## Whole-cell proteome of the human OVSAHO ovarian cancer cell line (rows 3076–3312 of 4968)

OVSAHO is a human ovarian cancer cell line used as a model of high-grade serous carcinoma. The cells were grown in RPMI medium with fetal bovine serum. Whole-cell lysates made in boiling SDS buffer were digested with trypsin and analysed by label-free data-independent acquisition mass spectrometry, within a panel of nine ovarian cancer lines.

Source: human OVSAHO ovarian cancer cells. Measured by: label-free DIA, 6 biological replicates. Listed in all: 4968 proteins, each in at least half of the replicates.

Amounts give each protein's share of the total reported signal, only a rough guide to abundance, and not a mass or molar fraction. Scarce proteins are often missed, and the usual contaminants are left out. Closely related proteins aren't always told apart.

| Rank | Gene name | Protein id | Amount (ppm) | Detected in |
| --- | --- | --- | --- | --- |
| 3076 | TIMM9 | Q9Y5J7 | 30 | 5/6 |
| 3077 | TOR1AIP2 | Q8NFQ8 | 30 | 6/6 |
| 3078 | ADAM17 | P78536 | 30 | 6/6 |
| 3079 | CFDP1 | Q9UEE9 | 30 | 6/6 |
| 3080 | UTP6 | Q9NYH9 | 30 | 6/6 |
| 3081 | CREB1 | P16220 | 30 | 6/6 |
| 3082 | CBL | P22681 | 30 | 6/6 |
| 3083 | FHL3 | Q13643 | 30 | 6/6 |
| 3084 | BABAM1 | Q9NWV8 | 30 | 6/6 |
| 3085 | SLC38A1 | Q9H2H9 | 30 | 6/6 |
| 3086 | LPCAT1 | Q8NF37 | 29 | 6/6 |
| 3087 | RBL1 | P28749 | 29 | 6/6 |
| 3088 | FBXW9 | Q5XUX1 | 29 | 6/6 |
| 3089 | GOSR1 | O95249 | 29 | 6/6 |
| 3090 | CYTH3 | O43739 | 29 | 6/6 |
| 3091 | PRCC | Q92733 | 29 | 6/6 |
| 3092 | TRAF6 | Q9Y4K3 | 29 | 4/6 |
| 3093 | MFSD3 | Q96ES6 | 29 | 6/6 |
| 3094 | ITSN1 | Q15811 | 29 | 6/6 |
| 3095 | CD46 | P15529 | 29 | 6/6 |
| 3096 | FAM98A | Q8NCA5 | 29 | 6/6 |
| 3097 | KDSR | Q06136 | 29 | 6/6 |
| 3098 | GMDS | O60547 | 29 | 6/6 |
| 3099 | YTHDC2 | Q9H6S0 | 29 | 6/6 |
| 3100 | NUP50 | Q9UKX7 | 29 | 6/6 |
| 3101 | TMF1 | P82094 | 29 | 5/6 |
| 3102 | RPF2 | Q9H7B2 | 29 | 6/6 |
| 3103 | UPF3B | Q9BZI7 | 29 | 6/6 |
| 3104 | HOOK1 | Q9UJC3 | 29 | 6/6 |
| 3105 | SUGP1 | Q8IWZ8 | 29 | 6/6 |
| 3106 | TMLHE | Q9NVH6 | 29 | 6/6 |
| 3107 | BDH2 | Q9BUT1 | 29 | 6/6 |
| 3108 | UPF2 | Q9HAU5 | 29 | 6/6 |
| 3109 | MTMR12 | Q9C0I1 | 29 | 6/6 |
| 3110 | NPTN | Q9Y639 | 29 | 6/6 |
| 3111 | SNRPC | P09234 | 29 | 6/6 |
| 3112 | ITGA2 | P17301 | 29 | 6/6 |
| 3113 | FAM120C | Q9NX05 | 29 | 6/6 |
| 3114 | RIOX1 | Q9H6W3 | 29 | 6/6 |
| 3115 | EMC7 | Q9NPA0 | 29 | 6/6 |
| 3116 | TRNT1 | Q96Q11 | 29 | 6/6 |
| 3117 | ZC3H14 | Q6PJT7 | 29 | 6/6 |
| 3118 | KLC1 | Q07866 | 29 | 6/6 |
| 3119 | GOLPH3 | Q9H4A6 | 29 | 6/6 |
| 3120 | HDHD3 | Q9BSH5 | 29 | 6/6 |
| 3121 | ABHD16A | O95870 | 29 | 6/6 |
| 3122 | ZC3H15 | Q8WU90 | 29 | 6/6 |
| 3123 | BLK | P51451 | 29 | 6/6 |
| 3124 | UBE4B | O95155 | 29 | 5/6 |
| 3125 | SCD | O00767 | 29 | 6/6 |
| 3126 | EPHA2 | P29317 | 29 | 6/6 |
| 3127 | TBC1D13 | Q9NVG8 | 29 | 6/6 |
| 3128 | RSF1 | Q96T23 | 29 | 6/6 |
| 3129 | MPI | P34949 | 29 | 6/6 |
| 3130 | HSBP1 | O75506 | 29 | 4/6 |
| 3131 | SLC25A20 | O43772 | 29 | 6/6 |
| 3132 | XXYLT1 | Q8NBI6 | 29 | 6/6 |
| 3133 | SNRNP27 | Q8WVK2 | 29 | 6/6 |
| 3134 | ATL2 | Q8NHH9 | 29 | 6/6 |
| 3135 | SLAIN2 | Q9P270 | 29 | 6/6 |
| 3136 | GIGYF2 | Q6Y7W6 | 28 | 6/6 |
| 3137 | RPP38 | P78345 | 28 | 6/6 |
| 3138 | SLFN5 | Q08AF3 | 28 | 6/6 |
| 3139 | SFXN4 | Q6P4A7 | 28 | 6/6 |
| 3140 | POLR3C | Q9BUI4 | 28 | 6/6 |
| 3141 | TGOLN2 | O43493 | 28 | 6/6 |
| 3142 | MRPS18B | Q9Y676 | 28 | 6/6 |
| 3143 | BCL2L1 | Q07817 | 28 | 6/6 |
| 3144 | PARD3 | Q8TEW0 | 28 | 6/6 |
| 3145 | LTV1 | Q96GA3 | 28 | 6/6 |
| 3146 | MIA3 | Q5JRA6 | 28 | 6/6 |
| 3147 | PPIP5K2 | O43314 | 28 | 6/6 |
| 3148 | GAK | O14976 | 28 | 6/6 |
| 3149 | RWDD4 | Q6NW29 | 28 | 6/6 |
| 3150 | MPRIP | Q6WCQ1 | 28 | 6/6 |
| 3151 | NUP35 | Q8NFH5 | 28 | 6/6 |
| 3152 | CRAT | P43155 | 28 | 6/6 |
| 3153 | PITPNM1 | O00562 | 28 | 5/6 |
| 3154 | SNCG | O76070 | 28 | 6/6 |
| 3155 | PTP4A2/PTP4A1 | Q12974 | 28 | 6/6 |
| 3156 | YTHDC1 | Q96MU7 | 28 | 5/6 |
| 3157 | LRRFIP1 | Q32MZ4 | 28 | 6/6 |
| 3158 | NUP62 | P37198 | 28 | 6/6 |
| 3159 | PAPOLA | P51003 | 28 | 6/6 |
| 3160 | RRM2 | P31350 | 28 | 6/6 |
| 3161 | MYLK | Q15746 | 28 | 6/6 |
| 3162 | VPS35L | Q7Z3J2 | 28 | 6/6 |
| 3163 | ATP6V0A1 | Q93050 | 28 | 6/6 |
| 3164 | CCDC50 | Q8IVM0 | 28 | 6/6 |
| 3165 | SLX9 | Q9NSI2 | 28 | 6/6 |
| 3166 | MX1 | P20591 | 28 | 6/6 |
| 3167 | RAB27A | P51159 | 28 | 6/6 |
| 3168 | ECE1 | P42892 | 28 | 6/6 |
| 3169 | DCAF8 | Q5TAQ9 | 28 | 6/6 |
| 3170 | TTC9C | Q8N5M4 | 28 | 6/6 |
| 3171 | MSRB2 | Q9Y3D2 | 28 | 5/6 |
| 3172 | MORF4L1 | Q9UBU8 | 28 | 6/6 |
| 3173 | RNMT | O43148 | 28 | 6/6 |
| 3174 | VPS52 | Q8N1B4 | 28 | 6/6 |
| 3175 | ARHGAP17 | Q68EM7 | 28 | 6/6 |
| 3176 | SLC27A4 | Q6P1M0 | 28 | 6/6 |
| 3177 | ERAP2 | Q6P179 | 28 | 6/6 |
| 3178 | MECR | Q9BV79 | 28 | 6/6 |
| 3179 | EXOSC8 | Q96B26 | 28 | 6/6 |
| 3180 | CBFB | Q13951 | 28 | 6/6 |
| 3181 | CADM1 | Q9BY67 | 28 | 6/6 |
| 3182 | MRPS15 | P82914 | 28 | 6/6 |
| 3183 | IAH1 | Q2TAA2 | 28 | 6/6 |
| 3184 | GPHN | Q9NQX3 | 28 | 6/6 |
| 3185 | PALD1 | Q9ULE6 | 28 | 6/6 |
| 3186 | L2HGDH | Q9H9P8 | 28 | 6/6 |
| 3187 | SLC33A1 | O00400 | 28 | 6/6 |
| 3188 | PAWR | Q96IZ0 | 28 | 6/6 |
| 3189 | NCAPD2 | Q15021 | 28 | 6/6 |
| 3190 | C1orf198 | Q9H425 | 28 | 6/6 |
| 3191 | TTI1 | O43156 | 28 | 6/6 |
| 3192 | ARHGAP12 | Q8IWW6 | 28 | 6/6 |
| 3193 | ISCU | Q9H1K1 | 27 | 6/6 |
| 3194 | TBC1D5 | Q92609 | 27 | 6/6 |
| 3195 | ITPK1 | Q13572 | 27 | 4/6 |
| 3196 | C5orf22 | Q49AR2 | 27 | 6/6 |
| 3197 | FAM20B | O75063 | 27 | 6/6 |
| 3198 | SRSF5 | Q13243 | 27 | 6/6 |
| 3199 | FTO | Q9C0B1 | 27 | 6/6 |
| 3200 | LNPK | Q9C0E8 | 27 | 6/6 |
| 3201 | POGZ | Q7Z3K3 | 27 | 6/6 |
| 3202 | ALKBH2 | Q6NS38 | 27 | 6/6 |
| 3203 | MCAT | Q8IVS2 | 27 | 6/6 |
| 3204 | THOC1 | Q96FV9 | 27 | 6/6 |
| 3205 | RBM15 | Q96T37 | 27 | 6/6 |
| 3206 | SRPK1 | Q96SB4 | 27 | 6/6 |
| 3207 | CYBRD1 | Q53TN4 | 27 | 5/6 |
| 3208 | WDR91 | A4D1P6 | 27 | 6/6 |
| 3209 | ORMDL3 | Q8N138 | 27 | 6/6 |
| 3210 | DCUN1D5 | Q9BTE7 | 27 | 6/6 |
| 3211 | ECHDC1 | Q9NTX5 | 27 | 6/6 |
| 3212 | MTFP1 | Q9UDX5 | 27 | 6/6 |
| 3213 | EML3 | Q32P44 | 27 | 6/6 |
| 3214 | SLC25A19 | Q9HC21 | 27 | 6/6 |
| 3215 | PURB | Q96QR8 | 27 | 6/6 |
| 3216 | AATF | Q9NY61 | 27 | 6/6 |
| 3217 | ODR4 | Q5SWX8 | 27 | 6/6 |
| 3218 | DAP | P51397 | 27 | 6/6 |
| 3219 | ERGIC3 | Q9Y282 | 27 | 6/6 |
| 3220 | TIMM21 | Q9BVV7 | 27 | 6/6 |
| 3221 | MRPS9 | P82933 | 27 | 6/6 |
| 3222 | GNPNAT1 | Q96EK6 | 27 | 6/6 |
| 3223 | MAP2K1 | Q02750 | 27 | 6/6 |
| 3224 | CTH | P32929 | 27 | 6/6 |
| 3225 | HOOK3 | Q86VS8 | 27 | 5/6 |
| 3226 | POP1 | Q99575 | 27 | 6/6 |
| 3227 | LSM14B | Q9BX40 | 27 | 6/6 |
| 3228 | KIF22 | Q14807 | 27 | 6/6 |
| 3229 | DCTN5 | Q9BTE1 | 27 | 6/6 |
| 3230 | SAMD4B | Q5PRF9 | 27 | 6/6 |
| 3231 | USP15 | Q9Y4E8 | 27 | 6/6 |
| 3232 | OCIAD2 | Q56VL3 | 27 | 6/6 |
| 3233 | BRK1 | Q8WUW1 | 27 | 6/6 |
| 3234 | NUSAP1 | Q9BXS6 | 27 | 6/6 |
| 3235 | ERCC6L | Q2NKX8 | 27 | 5/6 |
| 3236 | AGO1 | Q9UL18 | 27 | 6/6 |
| 3237 | GSPT2 | Q8IYD1 | 27 | 6/6 |
| 3238 | DDX24 | Q9GZR7 | 27 | 6/6 |
| 3239 | PWP1 | Q13610 | 27 | 6/6 |
| 3240 | GLUL | P15104 | 27 | 6/6 |
| 3241 | USP8 | P40818 | 27 | 6/6 |
| 3242 | GRIPAP1 | Q4V328 | 27 | 6/6 |
| 3243 | DBR1 | Q9UK59 | 27 | 6/6 |
| 3244 | MAP7D1 | Q3KQU3 | 26 | 6/6 |
| 3245 | GOLT1B | Q9Y3E0 | 26 | 6/6 |
| 3246 | GTPBP1 | O00178 | 26 | 6/6 |
| 3247 | ZDHHC5 | Q9C0B5 | 26 | 6/6 |
| 3248 | PIH1D1 | Q9NWS0 | 26 | 5/6 |
| 3249 | GCA | P28676 | 26 | 6/6 |
| 3250 | EXOSC4 | Q9NPD3 | 26 | 6/6 |
| 3251 | ITPR3 | Q14573 | 26 | 6/6 |
| 3252 | ANAPC7 | Q9UJX3 | 26 | 6/6 |
| 3253 | ANLN | Q9NQW6 | 26 | 6/6 |
| 3254 | CKS1B | P61024 | 26 | 6/6 |
| 3255 | VAC14 | Q08AM6 | 26 | 6/6 |
| 3256 | LPGAT1 | Q92604 | 26 | 5/6 |
| 3257 | ACTR10 | Q9NZ32 | 26 | 6/6 |
| 3258 | ARL6IP4 | Q66PJ3 | 26 | 6/6 |
| 3259 | ARFGEF1 | Q9Y6D6 | 26 | 6/6 |
| 3260 | GLT8D1 | Q68CQ7 | 26 | 6/6 |
| 3261 | YLPM1 | P49750 | 26 | 6/6 |
| 3262 | DIS3 | Q9Y2L1 | 26 | 6/6 |
| 3263 | DENND2A | Q9ULE3 | 26 | 6/6 |
| 3264 | THEMIS2 | Q5TEJ8 | 26 | 6/6 |
| 3265 | DLGAP5 | Q15398 | 26 | 6/6 |
| 3266 | GALNT3 | Q14435 | 26 | 6/6 |
| 3267 | ARHGEF17 | Q96PE2 | 26 | 6/6 |
| 3268 | UBE2R2 | Q712K3 | 26 | 6/6 |
| 3269 | TXNDC9 | O14530 | 26 | 6/6 |
| 3270 | MPC2 | O95563 | 26 | 6/6 |
| 3271 | DHTKD1 | Q96HY7 | 26 | 6/6 |
| 3272 | EXOC2 | Q96KP1 | 26 | 6/6 |
| 3273 | YTHDF1 | Q9BYJ9 | 26 | 6/6 |
| 3274 | MEIS1 | O00470 | 26 | 6/6 |
| 3275 | LUZP1 | Q86V48 | 26 | 6/6 |
| 3276 | CORO2A | Q92828 | 26 | 6/6 |
| 3277 | ARHGAP35 | Q9NRY4 | 26 | 6/6 |
| 3278 | POGLUT1 | Q8NBL1 | 26 | 6/6 |
| 3279 | WDR13 | Q9H1Z4 | 26 | 6/6 |
| 3280 | HDHD2 | Q9H0R4 | 26 | 6/6 |
| 3281 | H1-0 | P07305 | 26 | 6/6 |
| 3282 | MTX3 | Q5HYI7 | 26 | 5/6 |
| 3283 | FTH1 | P02794 | 26 | 6/6 |
| 3284 | ENY2 | Q9NPA8 | 26 | 6/6 |
| 3285 | DGAT1 | O75907 | 26 | 6/6 |
| 3286 | NOVA1 | P51513 | 26 | 5/6 |
| 3287 | LLPH | Q9BRT6 | 26 | 6/6 |
| 3288 | OGFOD1 | Q8N543 | 26 | 6/6 |
| 3289 | CSTF2T | Q9H0L4 | 26 | 5/6 |
| 3290 | PIGK | Q92643 | 26 | 6/6 |
| 3291 | MRPS5 | P82675 | 26 | 6/6 |
| 3292 | WDR44 | Q5JSH3 | 26 | 6/6 |
| 3293 | UBQLN2 | Q9UHD9 | 26 | 6/6 |
| 3294 | AGPAT3 | Q9NRZ7 | 26 | 6/6 |
| 3295 | DTX3L | Q8TDB6 | 26 | 6/6 |
| 3296 | TOLLIP | Q9H0E2 | 26 | 6/6 |
| 3297 | IDH3G | P51553 | 26 | 6/6 |
| 3298 | PTRH2 | Q9Y3E5 | 25 | 6/6 |
| 3299 | LEMD3 | Q9Y2U8 | 25 | 6/6 |
| 3300 | APIP | Q96GX9 | 25 | 6/6 |
| 3301 | RCOR3/RCOR1 | Q9P2K3 | 25 | 6/6 |
| 3302 | MACF1 | Q9UPN3 | 25 | 6/6 |
| 3303 | BLOC1S1 | P78537 | 25 | 6/6 |
| 3304 | STAMBP | O95630 | 25 | 6/6 |
| 3305 | BAD | Q92934 | 25 | 6/6 |
| 3306 | NOP9 | Q86U38 | 25 | 6/6 |
| 3307 | PPM1F | P49593 | 25 | 6/6 |
| 3308 | ANAPC1 | Q9H1A4 | 25 | 6/6 |
| 3309 | FZD2 | Q14332 | 25 | 6/6 |
| 3310 | ARFIP1 | P53367 | 25 | 6/6 |
| 3311 | ACYP2 | P14621 | 25 | 6/6 |
| 3312 | TMED4 | Q7Z7H5 | 25 | 6/6 |